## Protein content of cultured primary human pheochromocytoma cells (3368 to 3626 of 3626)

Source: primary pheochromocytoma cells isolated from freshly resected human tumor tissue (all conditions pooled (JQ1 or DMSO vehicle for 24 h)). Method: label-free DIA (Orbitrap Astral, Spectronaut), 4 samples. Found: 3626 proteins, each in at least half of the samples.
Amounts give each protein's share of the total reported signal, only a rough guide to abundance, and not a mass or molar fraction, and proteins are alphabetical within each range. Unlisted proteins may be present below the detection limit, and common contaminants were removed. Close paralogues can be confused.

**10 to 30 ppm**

| gene | description |
| --- | --- |
| AAMP | Angio-associated migratory cell protein |
| ADGRL1 | Adhesion G protein-coupled receptor L1 |
| AKT1S1 | Proline-rich AKT1 substrate 1 |
| ANAPC4 | Anaphase-promoting complex subunit 4 |
| ANKRD13A | Ankyrin repeat domain-containing protein 13A |
| ANO6 | Anoctamin-6 |
| ANPEP | Aminopeptidase N |
| ARFGEF2 | Brefeldin A-inhibited guanine nucleotide-exchange protein 2 |
| ATG4B | Cysteine protease ATG4B |
| ATP6V1G2 | V-type proton ATPase subunit G 2 |
| ATRX | Transcriptional regulator ATRX |
| BACC1 | BPTF-associated chromatin complex component 1 |
| BAX | Apoptosis regulator BAX |
| BCS1L | Mitochondrial chaperone BCS1 |
| BECN1 | Beclin-1 |
| BLOC1S1 | Biogenesis of lysosome-related organelles complex 1 subunit 1 |
| CACNB2 | Voltage-dependent L-type calcium channel subunit beta-2 |
| CAMK4 | Calcium/calmodulin-dependent protein kinase type IV |
| CASKIN2 | Caskin-2 |
| CDC42EP4 | Cdc42 effector protein 4 |
| CDH13 | Cadherin-13 |
| CDK2AP1 | Cyclin-dependent kinase 2-associated protein 1 |
| CDK7 | Cyclin-dependent kinase 7 |
| CDR2L | Cerebellar degeneration-related protein 2-like |
| CERT1 | Ceramide transfer protein |
| CHRNA3 | Neuronal acetylcholine receptor subunit alpha-3 |
| CKM | Creatine kinase M-type |
| CLPTM1L | Lipid scramblase CLPTM1L |
| CNOT7 | CCR4-NOT transcription complex subunit 7 |
| CPN1 | Carboxypeptidase N catalytic chain |
| CPNE2 | Copine-2 |
| CRELD1 | Protein disulfide isomerase CRELD1 |
| CTSL | Procathepsin L |
| CUX1 | Homeobox protein cut-like 1 |
| DAB2 | Disabled homolog 2 |
| DBR1 | Lariat debranching enzyme |
| DDX41 | Probable ATP-dependent RNA helicase DDX41 |
| DEPTOR | DEP domain-containing mTOR-interacting protein |
| DIABLO | Diablo IAP-binding mitochondrial protein |
| DIS3 | Exosome complex exonuclease RRP44 |
| DLGAP4 | Disks large-associated protein 4 |
| DNAJB12 | DnaJ homolog subfamily B member 12 |
| DNAJB9 | DnaJ homolog subfamily B member 9 |
| EEFSEC | Selenocysteine-specific elongation factor |
| ELAVL3 | ELAV-like protein 3 |
| ELMO1 | Engulfment and cell motility protein 1 |
| ELOA | Elongin-A |
| EPB41L5 | Band 4.1-like protein 5 |
| EPHX2 | Bifunctional epoxide hydrolase 2 |
| EVI5L | EVI5-like protein |
| EXOSC10 | Exosome complex component 10 |
| EXOSC2 | Exosome complex component RRP4 |
| FAHD2B | Oxaloacetate tautomerase FAHD2B, mitochondrial |
| FAM107B | Protein FAM107B |
| FAM3A | Protein FAM3A |
| FARP2 | FERM, ARHGEF and pleckstrin domain-containing protein 2 |
| FBXO3 | F-box only protein 3 |
| FCHO2 | F-BAR domain only protein 2 |
| FKBP7 | Peptidyl-prolyl cis-trans isomerase FKBP7 |
| FLRT3 | Leucine-rich repeat transmembrane protein FLRT3 |
| FNBP1 | Formin-binding protein 1 |
| FRG1 | Protein FRG1 |
| FYN | Tyrosine-protein kinase Fyn |
| GALE | UDP-glucose 4-epimerase |
| GGCT | Gamma-glutamylcyclotransferase |
| GLCE | D-glucuronyl C5-epimerase |
| GMPR2 | GMP reductase 2 |
| GNB5 | Guanine nucleotide-binding protein subunit beta-5 |
| GOLT1B | Vesicle transport protein GOT1B |
| GTPBP4 | GTP-binding protein 4 |
| HACE1 | E3 ubiquitin-protein ligase HACE1 |
| HBS1L | HBS1-like protein |
| HDAC6 | Protein deacetylase HDAC6 |
| INTS4 | Integrator complex subunit 4 |
| INTS5 | Integrator complex subunit 5 |
| INTS6 | Integrator complex subunit 6 |
| IWS1 | Protein IWS1 homolog |
| JUND | Transcription factor JunD |
| KAT7 | Histone acetyltransferase KAT7 |
| KIF21B/KIF21A | Kinesin-like protein KIF21B |
| KIFBP | KIF-binding protein |
| LEMD3 | Inner nuclear membrane protein Man1 |
| LGALS3BP | Galectin-3-binding protein |
| LGR4 | Leucine-rich repeat-containing G-protein coupled receptor 4 |
| LONP2 | Lon protease homolog 2, peroxisomal |
| LPL | Lipoprotein lipase |
| LRRC8C | Volume-regulated anion channel subunit LRRC8C |
| LRRC8D | Volume-regulated anion channel subunit LRRC8D |
| LTBP3 | Latent-transforming growth factor beta-binding protein 3 |
| LZTFL1 | Leucine zipper transcription factor-like protein 1 |
| MAPK13 | Mitogen-activated protein kinase 13 |
| MCCC1 | Methylcrotonoyl-CoA carboxylase subunit alpha, mitochondrial |
| MCMBP | Mini-chromosome maintenance complex-binding protein |
| MGAT1 | Alpha-1,3-mannosyl-glycoprotein 2-beta-N-acetylglucosaminyltransferase |
| MORF4L2 | Mortality factor 4-like protein 2 |
| MRC2 | C-type mannose receptor 2 |
| MRPL13 | Large ribosomal subunit protein uL13m |
| MRPL34 | Large ribosomal subunit protein bL34m |
| MRPL38 | Large ribosomal subunit protein mL38 |
| MRTO4 | mRNA turnover protein 4 homolog |
| MTM1 | Myotubularin |
| MTMR6 | Phosphatidylinositol-3,5-bisphosphate 3-phosphatase MTMR6 |
| MTMR7 | Phosphatidylinositol-3-phosphate phosphatase MTMR7 |
| MTOR | Serine/threonine-protein kinase mTOR |
| NAA35 | N-alpha-acetyltransferase 35, NatC auxiliary subunit |
| NAAA | N-acylethanolamine-hydrolyzing acid amidase |
| NDEL1/NDE1 | Nuclear distribution protein nudE-like 1 |
| NELFCD | Negative elongation factor C/D |
| NMRAL1 | NmrA-like family domain-containing protein 1 |
| NOSIP | Nitric oxide synthase-interacting protein |
| NPEPL1 | Probable aminopeptidase NPEPL1 |
| NRBP1 | Nuclear receptor-binding protein |
| NT5C2 | Cytosolic purine 5'-nucleotidase |
| NUMBL | Numb-like protein |
| NUP50 | Nuclear pore complex protein Nup50 |
| OSBPL8 | Oxysterol-binding protein-related protein 8 |
| OXR1 | Oxidation resistance protein 1 |
| PALLD | Palladin |
| PANK4 | 4'-phosphopantetheine phosphatase |
| PAPOLA | Poly(A) polymerase alpha |
| PARN | Poly(A)-specific ribonuclease PARN |
| PBX1 | Pre-B-cell leukemia transcription factor 1 |
| PBXIP1 | Pre-B-cell leukemia transcription factor-interacting protein 1 |
| PCDH10 | Protocadherin-10 |
| PELO | Protein pelota homolog |
| PELP1 | Proline-, glutamic acid- and leucine-rich protein 1 |
| PENK | Proenkephalin-A |
| PES1 | Pescadillo homolog |
| PHKG2 | Phosphorylase b kinase gamma catalytic chain, liver/testis isoform |
| PHYKPL | 5-phosphohydroxy-L-lysine phospho-lyase |
| PLCG1 | 1-phosphatidylinositol 4,5-bisphosphate phosphodiesterase gamma-1 |
| PLEKHA7 | Pleckstrin homology domain-containing family A member 7 |
| PNPLA8 | Calcium-independent phospholipase A2-gamma |
| POF1B | Protein POF1B |
| POLR2G | DNA-directed RNA polymerase II subunit RPB7 |
| POLR2L | DNA-directed RNA polymerases I, II, and III subunit RPABC5 |
| PON1 | Serum paraoxonase/arylesterase 1 |
| PRKAB1 | 5'-AMP-activated protein kinase subunit beta-1 |
| PRKCB | Protein kinase C beta type |
| PRKCE | Protein kinase C epsilon type |
| PRP4K | Serine/threonine-protein kinase PRP4 homolog |
| PTK7 | Inactive tyrosine-protein kinase 7 |
| PUS1 | Pseudouridylate synthase 1 homolog |
| QNG1 | Queuosine 5'-phosphate N-glycosylase/hydrolase |
| QRICH1 | Transcriptional regulator QRICH1 |
| RAB13 | Ras-related protein Rab-13 |
| RANBP10 | Ran-binding protein 10 |
| RASIP1 | Ras-interacting protein 1 |
| RAVER1 | Ribonucleoprotein PTB-binding 1 |
| RBM15B | Putative RNA-binding protein 15B |
| RCOR1 | REST corepressor 1 |
| REEP5 | Receptor expression-enhancing protein 5 |
| RELA | Transcription factor p65 |
| RGPD1/RGPD2 | RANBP2-like and GRIP domain-containing protein 1 |
| RIMS3 | Regulating synaptic membrane exocytosis protein 3 |
| RNF11 | RING finger protein 11 |
| RNGTT | mRNA-capping enzyme |
| RTF1 | RNA polymerase-associated protein RTF1 homolog |
| S100A14 | Protein S100-A14 |
| SAP30BP | SAP30-binding protein |
| SARAF | Store-operated calcium entry-associated regulatory factor |
| SCAI | Protein SCAI |
| SDR39U1 | Epimerase family protein SDR39U1 |
| SELENOH | Selenoprotein H |
| SERPINA12 | Serpin A12 |
| SERPINE2 | Glia-derived nexin |
| SGSH | N-sulphoglucosamine sulphohydrolase |
| SIN3B | Paired amphipathic helix protein Sin3b |
| SLC18A3 | Vesicular acetylcholine transporter |
| SLC2A13 | Proton myo-inositol cotransporter |
| SLC38A1 | Sodium-coupled neutral amino acid symporter 1 |
| SLC4A1 | Band 3 anion transport protein |
| SLC4A1AP | Kanadaptin |
| SMPD4 | Sphingomyelin phosphodiesterase 4 |
| SNX30 | Sorting nexin-30 |
| SPG7 | Mitochondrial inner membrane m-AAA protease component paraplegin |
| SPIN1 | Spindlin-1 |
| SSBP3 | Single-stranded DNA-binding protein 3 |
| STARD7 | StAR-related lipid transfer protein 7, mitochondrial |
| STK3 | Serine/threonine-protein kinase 3 |
| TAF6 | Transcription initiation factor TFIID subunit 6 |
| TAP1 | Antigen peptide transporter 1 |
| TBC1D13 | TBC1 domain family member 13 |
| TDRKH | Tudor and KH domain-containing protein |
| TEX10 | Testis-expressed protein 10 |
| THNSL1 | Threonine synthase-like 1 |
| THOC1 | THO complex subunit 1 |
| THOC7 | THO complex subunit 7 |
| THUMPD3 | tRNA (guanine(6)-N(2))-methyltransferase THUMP3 |
| TIMM23/TIMM23B | Mitochondrial import inner membrane translocase subunit Tim23 |
| TMEM184B | Transmembrane protein 184B |
| TRABD | TraB domain-containing protein |
| TSC1 | Hamartin |
| TUB | Tubby protein homolog |
| TXNRD2 | Thioredoxin reductase 2, mitochondrial |
| UBE2Q1 | Ubiquitin-conjugating enzyme E2 Q1 |
| USP19 | Ubiquitin carboxyl-terminal hydrolase 19 |
| UXS1 | UDP-glucuronic acid decarboxylase 1 |
| VCAM1 | Vascular cell adhesion protein 1 |
| VKORC1L1 | Vitamin K epoxide reductase complex subunit 1-like protein 1 |
| VLDLR | Very low-density lipoprotein receptor |
| VPS36 | Vacuolar protein-sorting-associated protein 36 |
| WDR48 | WD repeat-containing protein 48 |
| WDR91 | WD repeat-containing protein 91 |
| YAP1 | Transcriptional coactivator YAP1 |
| ZDHHC17 | Palmitoyltransferase ZDHHC17 |
| ZDHHC5 | Palmitoyltransferase ZDHHC5 |
| ZMIZ1 | Zinc finger MIZ domain-containing protein 1 |
| ZNF638 | Zinc finger protein 638 |

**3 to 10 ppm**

| gene name | name |
| --- | --- |
| APBB1 | Amyloid beta precursor protein binding family B member 1 |
| ASAP2 | Arf-GAP with SH3 domain, ANK repeat and PH domain-containing protein 2 |
| ASCC3 | Activating signal cointegrator 1 complex subunit 3 |
| ATP2A3 | Sarcoplasmic/endoplasmic reticulum calcium ATPase 3 |
| BAG2 | BAG family molecular chaperone regulator 2 |
| CALB1 | Calbindin |
| CCNT1 | Cyclin-T1 |
| CDK6 | Cyclin-dependent kinase 6 |
| CYB5B | Cytochrome b5 type B |
| DAPK3 | Death-associated protein kinase 3 |
| DDX50 | ATP-dependent RNA helicase DDX50 |
| DOCK1 | Dedicator of cytokinesis protein 1 |
| ERO1B | ERO1-like protein beta |
| EXOSC3 | Exosome complex component RRP40 |
| GAL | Galanin peptides |
| GNA12 | Guanine nucleotide-binding protein subunit alpha-12 |
| GNB4 | Guanine nucleotide-binding protein subunit beta-4 |
| HAO2 | 2-Hydroxyacid oxidase 2 |
| HOOK1 | Protein Hook homolog 1 |
| HS6ST1 | Heparan-sulfate 6-O-sulfotransferase 1 |
| HSPBP1 | Hsp70-binding protein 1 |
| IFITM1/IFITM3/IFITM2 | Interferon-induced transmembrane protein 1 |
| KIF5A | Kinesin heavy chain isoform 5A |
| LIMCH1 | LIM and calponin homology domains-containing protein 1 |
| MBNL1 | Muscleblind-like protein 1 |
| MINK1 | Misshapen-like kinase 1 |
| NEBL | Nebulette |
| NFKB1 | Nuclear factor NF-kappa-B p105 subunit |
| NXF1 | Nuclear RNA export factor 1 |
| PHF6 | PHD finger protein 6 |
| PIGG | GPI ethanolamine phosphate transferase 2, catalytic subunit |
| PMM1 | Phosphomannomutase 1 |
| PRPF38A | Pre-mRNA-splicing factor 38A |
| RIPOR1 | Rho family-interacting cell polarization regulator 1 |
| RMND5A | E3 ubiquitin-protein transferase RMND5A |
| SDF2 | Stromal cell-derived factor 2 |
| SEMA4B | Semaphorin-4B |
| SGTB | Small glutamine-rich tetratricopeptide repeat-containing protein beta |
| SHBG | Sex hormone-binding globulin |
| SORT1 | Sortilin |
| SP3 | Transcription factor Sp3 |
| SVIL | Supervillin |
| TMEM14C | Transmembrane protein 14C |
| TMEM258 | Dolichyl-diphosphooligosaccharide--protein glycosyltransferase subunit TMEM258 |
| TOR1AIP1 | Torsin-1A-interacting protein 1 |
| TRIM33 | E3 ubiquitin-protein ligase TRIM33 |
| UBE2A | Ubiquitin-conjugating enzyme E2 A |
| UGDH | UDP-glucose 6-dehydrogenase |
| ZC3H7B | Zinc finger CCCH domain-containing protein 7B |

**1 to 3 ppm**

| gene | protein name |
| --- | --- |
| SCD | Stearoyl-CoA desaturase |